OsJ_08121 (PDZ domain-containing protein) in Oryza sativa [B9F2C1]

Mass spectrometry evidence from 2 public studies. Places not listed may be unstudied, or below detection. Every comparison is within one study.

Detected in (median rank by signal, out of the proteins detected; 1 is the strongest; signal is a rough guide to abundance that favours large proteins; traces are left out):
- cultured cells: no. 500 of 1900 (1 study)
- leaf: no. 3500 of 7800 (1 study)
- seed: no. 3600 of 6000 (1 study)